Title: LOC_Os12g01260 (Sec61beta family protein, expressed) in Oryza sativa

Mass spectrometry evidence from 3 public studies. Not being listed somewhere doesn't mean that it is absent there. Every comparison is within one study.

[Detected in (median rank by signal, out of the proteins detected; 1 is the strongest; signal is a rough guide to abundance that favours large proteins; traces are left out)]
leaf (Oryza sativa with Magnaporthe oryzae)	no. 760 of 2300 (1 study)
seed	no. 1800 of 6000 (1 study)
leaf	no. 2300 of 5200 (2 studies, 920 to 3800)

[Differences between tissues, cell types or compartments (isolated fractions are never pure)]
seed vs leaf, in Oryza sativa: 5-fold higher (n=3)